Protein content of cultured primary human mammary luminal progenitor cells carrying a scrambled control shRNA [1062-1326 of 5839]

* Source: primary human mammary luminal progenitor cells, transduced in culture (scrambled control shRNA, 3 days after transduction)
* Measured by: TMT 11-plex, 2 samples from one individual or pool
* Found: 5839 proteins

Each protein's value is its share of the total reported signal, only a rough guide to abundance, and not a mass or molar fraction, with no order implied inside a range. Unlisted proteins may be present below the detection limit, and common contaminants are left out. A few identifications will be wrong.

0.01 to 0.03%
* A2ML1, Alpha-2-macroglobulin-like protein 1 [A8K2U0]
* ABCF3, ATP-binding cassette sub-family F member 3 [Q9NUQ8]
* ACADM, Medium-chain specific acyl-CoA dehydrogenase, mitochondrial [P11310]
* ACSL1, Long-chain-fatty-acid--CoA ligase 1 [P33121]
* ACSL3, Fatty acid CoA ligase Acsl3 [O95573]
* ADK, Adenosine kinase [P55263]
* ADSS2, Adenylosuccinate synthetase isozyme 2 [P30520]
* AGFG1, Arf-GAP domain and FG repeat-containing protein 1 [P52594]
* AHCYL1, S-adenosylhomocysteine hydrolase-like protein 1 [O43865]
* AK4, Adenylate kinase 4, mitochondrial [P27144]
* AKAP13, A-kinase anchor protein 13 [Q12802]
* ALDH1B1, Aldehyde dehydrogenase X, mitochondrial [P30837]
* ANKFY1, Rabankyrin-5 [Q9P2R3]
* ANKRD17, Ankyrin repeat domain-containing protein 17 [O75179]
* AP1M2, AP-1 complex subunit mu-2 [Q9Y6Q5]
* AP3B1, AP-3 complex subunit beta-1 [O00203]
* ARHGAP1, Rho GTPase-activating protein 1 [Q07960]
* ARHGAP29, Rho GTPase-activating protein 29 [Q52LW3]
* ARL3, ADP-ribosylation factor-like protein 3 [P36405]
* ARPC5, Actin-related protein 2/3 complex subunit 5 [O15511]
* ARPC5L, Actin-related protein 2/3 complex subunit 5-like protein [Q9BPX5]
* ASNS, Asparagine synthetase [glutamine-hydrolyzing] [P08243]
* ASPH, Aspartyl/asparaginyl beta-hydroxylase [Q12797]
* ATP5IF1, ATPase inhibitor, mitochondrial [Q9UII2]
* BAX, Apoptosis regulator BAX [Q07812]
* BICD2, Protein bicaudal D homolog 2 [Q8TD16]
* BLVRB, Flavin reductase (NADPH) [P30043]
* BPNT1, 3'(2'),5'-bisphosphate nucleotidase 1 [O95861]
* C19orf53, Leydig cell tumor 10 kDa protein homolog [Q9UNZ5]
* CAB39, Calcium-binding protein 39 [Q9Y376]
* CAPS, Calcyphosin [Q13938]
* CAVIN3, Caveolae-associated protein 3 [Q969G5]
* CD44, CD44 antigen [P16070]
* CD59, CD59 glycoprotein [P13987]
* CD9, CD9 antigen [P21926]
* CDA, Cytidine deaminase [P32320]
* CDC42BPB, Serine/threonine-protein kinase MRCK beta [Q9Y5S2]
* CELF1, CUGBP Elav-like family member 1 [Q92879]
* CFL2, Cofilin-2 [Q9Y281]
* CHMP1B, Charged multivesicular body protein 1b [Q7LBR1]
* CHMP3, Charged multivesicular body protein 3 [Q9Y3E7]
* CHMP5, Charged multivesicular body protein 5 [Q9NZZ3]
* CIT, Citron Rho-interacting kinase [O14578]
* CMAS, N-acylneuraminate cytidylyltransferase [Q8NFW8]
* CNOT3, CCR4-NOT transcription complex subunit 3 [O75175]
* COPS2, COP9 signalosome complex subunit 2 [P61201]
* CORO1A, Coronin-1A [P31146]
* COX5A, Cytochrome c oxidase subunit 5A, mitochondrial [P20674]
* CRK, Adapter molecule crk [P46108]
* CSTB, Cystatin-B [P04080]
* CTBP1, C-terminal-binding protein 1 [Q13363]
* CTTNBP2NL, CTTNBP2 N-terminal-like protein [Q9P2B4]
* CUL3, Cullin-3 [Q13618]
* CUL4B, Cullin-4B [Q13620]
* CUX1, Homeobox protein cut-like 1 [P39880]
* DCTN4, Dynactin subunit 4 [Q9UJW0]
* DDX42, ATP-dependent RNA helicase DDX42 [Q86XP3]
* DGKA, Diacylglycerol kinase alpha [P23743]
* DNAJB6, DnaJ homolog subfamily B member 6 [O75190]
* DNAJC3, DnaJ homolog subfamily C member 3 [Q13217]
* DSG2, Desmoglein-2 [Q14126]
* DUT, Deoxyuridine 5'-triphosphate nucleotidohydrolase, mitochondrial [P33316]
* DYNLRB1, Dynein light chain roadblock-type 1 [Q9NP97]
* ECPAS, Proteasome adapter and scaffold protein ECM29 [Q5VYK3]
* EDC4, Enhancer of mRNA-decapping protein 4 [Q6P2E9]
* EIF2AK2, Interferon-induced, double-stranded RNA-activated protein kinase [P19525]
* EIF3F, Eukaryotic translation initiation factor 3 subunit F [O00303]
* EIF3J, Eukaryotic translation initiation factor 3 subunit J [O75822]
* EIF3L, Eukaryotic translation initiation factor 3 subunit L [Q9Y262]
* EIF3M, Eukaryotic translation initiation factor 3 subunit M [Q7L2H7]
* EML4, Echinoderm microtubule-associated protein-like 4 [Q9HC35]
* ENO2, Gamma-enolase [P09104]
* EPS15L1, Epidermal growth factor receptor substrate 15-like 1 [Q9UBC2]
* ERC1, ELKS/Rab6-interacting/CAST family member 1 [Q8IUD2]
* ERH, Enhancer of rudimentary homolog [P84090]
* ERLIN1, Erlin-1 [O75477]
* ERLIN2, Erlin-2 [O94905]
* ESYT2, Extended synaptotagmin-2 [A0FGR8]
* EXOC7, Exocyst complex component 7 [Q9UPT5]
* FAHD1, Oxaloacetate tautomerase FAHD1, mitochondrial [Q6P587]
* FAM120A, Constitutive coactivator of PPAR-gamma-like protein 1 [Q9NZB2]
* FAM3C, Protein FAM3C [Q92520]
* FAM98B, Protein FAM98B [Q52LJ0]
* FBLIM1, Filamin-binding LIM protein 1 [Q8WUP2]
* FKBP9, Peptidyl-prolyl cis-trans isomerase FKBP9 [O95302]
* FNBP1, Formin-binding protein 1 [Q96RU3]
* FNBP1L, Formin-binding protein 1-like [Q5T0N5]
* GALE, UDP-glucose 4-epimerase [Q14376]
* GGCT, Gamma-glutamylcyclotransferase [O75223]
* GIGYF2, GRB10-interacting GYF protein 2 [Q6Y7W6]
* GNAI2, Guanine nucleotide-binding protein G(i) subunit alpha-2 [P04899]
* GRN, Progranulin [P28799]
* GSR, Glutathione reductase, mitochondrial [P00390]
* GSTK1, Glutathione S-transferase kappa 1 [Q9Y2Q3]
* H2AC20, Histone H2A type 2-C [Q16777]
* H2AC25, Histone H2A type 3 [Q7L7L0]
* H2BC21, Histone H2B type 2-E [Q16778]
* HEBP1, Heme-binding protein 1 [Q9NRV9]
* HEBP2, Heme-binding protein 2 [Q9Y5Z4]
* HINT1, Adenosine 5'-monophosphoramidase HINT1 [P49773]
* HMGN4, High mobility group nucleosome-binding domain-containing protein 4 [O00479]
* HNRNPH3, Heterogeneous nuclear ribonucleoprotein H3 [P31942]
* HOOK3, Protein Hook homolog 3 [Q86VS8]
* HPCAL1, Hippocalcin-like protein 1 [P37235]
* HPRT1, Hypoxanthine-guanine phosphoribosyltransferase [P00492]
* HSDL2, Hydroxysteroid dehydrogenase-like protein 2 [Q6YN16]
* HUWE1, E3 ubiquitin-protein ligase HUWE1 [Q7Z6Z7]
* IDH3A, Isocitrate dehydrogenase [NAD] subunit alpha, mitochondrial [P50213]
* IGF2BP2, Insulin-like growth factor 2 mRNA-binding protein 2 [Q9Y6M1]
* IGF2BP3, Insulin-like growth factor 2 mRNA-binding protein 3 [O00425]
* IKBKG, NF-kappa-B essential modulator [Q9Y6K9]
* IL18, Interleukin-18 [Q14116]
* JPT1, Jupiter microtubule associated homolog 1 [Q9UK76]
* KIF11, Kinesin-like protein KIF11 [P52732]
* KIF2A, Kinesin-like protein KIF2A [O00139]
* KIF2C, Kinesin-like protein KIF2C [Q99661]
* KLC2, Kinesin light chain 2 [Q9H0B6]
* KLK6, Kallikrein-6 [Q92876]
* KRAS, GTPase KRas [P01116]
* LARP4, La-related protein 4 [Q71RC2]
* LARP4B, La-related protein 4B [Q92615]
* LIMS1, LIM and senescent cell antigen-like-containing domain protein 1 [P48059]
* LRRFIP2, Leucine-rich repeat flightless-interacting protein 2 [Q9Y608]
* LUC7L2, Putative RNA-binding protein Luc7-like 2 [Q9Y383]
* LYAR, Cell growth-regulating nucleolar protein [Q9NX58]
* MAGED2, Melanoma-associated antigen D2 [Q9UNF1]
* MAP2, Microtubule-associated protein 2 [P11137]
* MAPK1, Mitogen-activated protein kinase 1 [P28482]
* MAT2B, Methionine adenosyltransferase 2 subunit beta [Q9NZL9]
* ME1, NADP-dependent malic enzyme [P48163]
* MESD, LRP chaperone MESD [Q14696]
* MICALL1, MICAL-like protein 1 [Q8N3F8]
* MRPL46, Large ribosomal subunit protein mL46 [Q9H2W6]
* MRPS31, Small ribosomal subunit protein mS31 [Q92665]
* MRPS5, Small ribosomal subunit protein uS5m [P82675]
* MSH2, DNA mismatch repair protein Msh2 [P43246]
* MSH6, DNA mismatch repair protein Msh6 [P52701]
* MTHFD1L, Monofunctional C1-tetrahydrofolate synthase, mitochondrial [Q6UB35]
* MTPN, Myotrophin [P58546]
* MYO5B, Unconventional myosin-Vb [Q9ULV0]
* NAA50, N-alpha-acetyltransferase 50 [Q9GZZ1]
* NCAPH, Condensin complex subunit 2 [Q15003]
* NCCRP1, F-box only protein 50 [Q6ZVX7]
* NKRF, NF-kappa-B-repressing factor [O15226]
* NT5E, 5'-nucleotidase [P21589]
* NUDT21, Cleavage and polyadenylation specificity factor subunit 5 [O43809]
* NUDT5, ADP-sugar pyrophosphatase [Q9UKK9]
* NUP50, Nuclear pore complex protein Nup50 [Q9UKX7]
* NUP54, Nucleoporin p54 [Q7Z3B4]
* PARP4, Protein mono-ADP-ribosyltransferase PARP4 [Q9UKK3]
* PCMT1, Protein-L-isoaspartate(D-aspartate) O-methyltransferase [P22061]
* PDCD11, Protein RRP5 homolog [Q14690]
* PDLIM4, PDZ and LIM domain protein 4 [P50479]
* PDXDC1, Pyridoxal-dependent decarboxylase domain-containing protein 1 [Q6P996]
* PFAS, Phosphoribosylformylglycinamidine synthase [O15067]
* PFDN6, Prefoldin subunit 6 [O15212]
* PGM3, Phosphoacetylglucosamine mutase [O95394]
* PHLDB2, Pleckstrin homology-like domain family B member 2 [Q86SQ0]
* PKP2, Plakophilin-2 [Q99959]
* PLOD3, Multifunctional procollagen lysine hydroxylase and glycosyltransferase LH3 [O60568]
* PNN, Pinin [Q9H307]
* POLR2B, DNA-directed RNA polymerase II subunit RPB2 [P30876]
* PPA2, Inorganic pyrophosphatase 2, mitochondrial [Q9H2U2]
* PPID, Peptidyl-prolyl cis-trans isomerase D [Q08752]
* PPIF, Peptidyl-prolyl cis-trans isomerase F, mitochondrial [P30405]
* PPP1CA, Serine/threonine-protein phosphatase PP1-alpha catalytic subunit [P62136]
* PPP1R18, Phostensin [Q6NYC8]
* PPP2R2A, Serine/threonine-protein phosphatase 2A 55 kDa regulatory subunit B alpha isoform [P63151]
* PPP2R5D, Serine/threonine-protein phosphatase 2A 56 kDa regulatory subunit delta isoform [Q14738]
* PPP3CA, Protein phosphatase 3 catalytic subunit alpha [Q08209]
* PRDX3, Thioredoxin-dependent peroxide reductase, mitochondrial [P30048]
* PRDX4, Peroxiredoxin-4 [Q13162]
* PRPF31, U4/U6 small nuclear ribonucleoprotein Prp31 [Q8WWY3]
* PRRC1, Protein PRRC1 [Q96M27]
* PRRC2A, Protein PRRC2A [P48634]
* PSMB2, Proteasome subunit beta type-2 [P49721]
* PSMB4, Proteasome subunit beta type-4 [P28070]
* PSMB6, Proteasome subunit beta type-6 [P28072]
* PSMD6, 26S proteasome non-ATPase regulatory subunit 6 [Q15008]
* PSMD7, 26S proteasome non-ATPase regulatory subunit 7 [P51665]
* PTPN1, Tyrosine-protein phosphatase non-receptor type 1 [P18031]
* PTPN12, Tyrosine-protein phosphatase non-receptor type 12 [Q05209]
* RAP1B, Ras-related protein Rap-1b [P61224]
* RAPH1, Ras-associated and pleckstrin homology domains-containing protein 1 [Q70E73]
* RBBP7, Histone-binding protein RBBP7 [Q16576]
* RBM14, RNA-binding protein 14 [Q96PK6]
* RBM22, Pre-mRNA-splicing factor RBM22 [Q9NW64]
* RBM25, RNA-binding protein 25 [P49756]
* RBM4, RNA-binding protein 4 [Q9BWF3]
* REEP5, Receptor expression-enhancing protein 5 [Q00765]
* REXO2, Oligoribonuclease, mitochondrial [Q9Y3B8]
* RNF20, E3 ubiquitin-protein ligase BRE1A [Q5VTR2]
* RNF40, E3 ubiquitin-protein ligase BRE1B [O75150]
* RO60, RNA-binding protein RO60 [P10155]
* RPL27, Large ribosomal subunit protein eL27 [P61353]
* RPL27A, Large ribosomal subunit protein uL15 [P46776]
* RPL36A, Large ribosomal subunit protein eL42 [P83881]
* RPL37A, Large ribosomal subunit protein eL43 [P61513]
* RPLP1, Large ribosomal subunit protein P1 [P05386]
* RPS6KA1, Ribosomal protein S6 kinase alpha-1 [Q15418]
* RRM1, Ribonucleoside-diphosphate reductase large subunit [P23921]
* RRS1, Ribosome biogenesis regulatory protein homolog [Q15050]
* RUFY1, RUN and FYVE domain-containing protein 1 [Q96T51]
* SAP18, Histone deacetylase complex subunit SAP18 [O00422]
* SARNP, SAP domain-containing ribonucleoprotein [P82979]
* SCFD1, Sec1 family domain-containing protein 1 [Q8WVM8]
* SCRN1, Secernin-1 [Q12765]
* SDHB, Succinate dehydrogenase [ubiquinone] iron-sulfur subunit, mitochondrial [P21912]
* SEC13, Protein SEC13 homolog [P55735]
* SFXN1, Sideroflexin-1 [Q9H9B4]
* SHTN1, Shootin-1 [A0MZ66]
* SNRNP70, U1 small nuclear ribonucleoprotein 70 kDa [P08621]
* SNRPD3, Small nuclear ribonucleoprotein Sm D3 [P62318]
* SNX3, Sorting nexin-3 [O60493]
* SNX5, Sorting nexin-5 [Q9Y5X3]
* SPECC1, Cytospin-B [Q5M775]
* SPECC1L, Cytospin-A [Q69YQ0]
* SRP9, Signal recognition particle 9 kDa protein [P49458]
* SRPRA, Signal recognition particle receptor subunit alpha [P08240]
* SRRM2, Serine/arginine repetitive matrix protein 2 [Q9UQ35]
* SRSF9, Serine/arginine-rich splicing factor 9 [Q13242]
* STAM, Signal transducing adapter molecule 1 [Q92783]
* STK3, Serine/threonine-protein kinase 3 [Q13188]
* STOML2, Stomatin-like protein 2, mitochondrial [Q9UJZ1]
* STUB1, E3 ubiquitin-protein ligase CHIP [Q9UNE7]
* STXBP3, Syntaxin-binding protein 3 [O00186]
* SUB1, Activated RNA polymerase II transcriptional coactivator p15 [P53999]
* SUCLA2, Succinate--CoA ligase [ADP-forming] subunit beta, mitochondrial [Q9P2R7]
* SUPT5H, Transcription elongation factor SPT5 [O00267]
* TACSTD2, Tumor-associated calcium signal transducer 2 [P09758]
* TAOK3, Serine/threonine-protein kinase TAO3 [Q9H2K8]
* TFRC, Transferrin receptor protein 1 [P02786]
* TGOLN2, Trans-Golgi network integral membrane protein 2 [O43493]
* TIMM44, Mitochondrial import inner membrane translocase subunit TIM44 [O43615]
* TMA7, Translation machinery-associated protein 7 [Q9Y2S6]
* TMED9, Transmembrane emp24 domain-containing protein 9 [Q9BVK6]
* TNPO1, Transportin-1 [Q92973]
* TP53BP1, TP53-binding protein 1 [Q12888]
* TPM2, Tropomyosin beta chain [P07951]
* TPX2, Targeting protein for Xklp2 [Q9ULW0]
* TRIM29, Tripartite motif-containing protein 29 [Q14134]
* TRIR, Telomerase RNA component interacting RNase [Q9BQ61]
* TXNDC12, Thioredoxin domain-containing protein 12 [O95881]
* UBA3, NEDD8-activating enzyme E1 catalytic subunit [Q8TBC4]
* UBAP2, Ubiquitin-associated protein 2 [Q5T6F2]
* UBASH3B, Ubiquitin-associated and SH3 domain-containing protein B [Q8TF42]
* UBE2N, Ubiquitin-conjugating enzyme E2 N [P61088]
* UBXN1, UBX domain-containing protein 1 [Q04323]
* UCHL3, Ubiquitin carboxyl-terminal hydrolase isozyme L3 [P15374]
* UCHL5, Ubiquitin carboxyl-terminal hydrolase isozyme L5 [Q9Y5K5]
* UFC1, Ubiquitin-fold modifier-conjugating enzyme 1 [Q9Y3C8]
* UFL1, E3 UFM1-protein ligase 1 [O94874]
* UQCRB, Cytochrome b-c1 complex subunit 7 [P14927]
* UQCRC1, Cytochrome b-c1 complex subunit 1, mitochondrial [P31930]
* UTP14A, U3 small nucleolar RNA-associated protein 14 homolog A [Q9BVJ6]
* VPS29, Vacuolar protein sorting-associated protein 29 [Q9UBQ0]
* WDR44, WD repeat-containing protein 44 [Q5JSH3]
* WNK1, Serine/threonine-protein kinase WNK1 [Q9H4A3]
* XPO1, Exportin-1 [O14980]
* XRN2, 5'-3' exoribonuclease 2 [Q9H0D6]
* YTHDF3, YTH domain-containing family protein 3 [Q7Z739]
* ZC3H14, Zinc finger CCCH domain-containing protein 14 [Q6PJT7]
* ZFR, Zinc finger RNA-binding protein [Q96KR1]
* ZNF207, BUB3-interacting and GLEBS motif-containing protein ZNF207 [O43670]
* ZNF638, Zinc finger protein 638 [Q14966]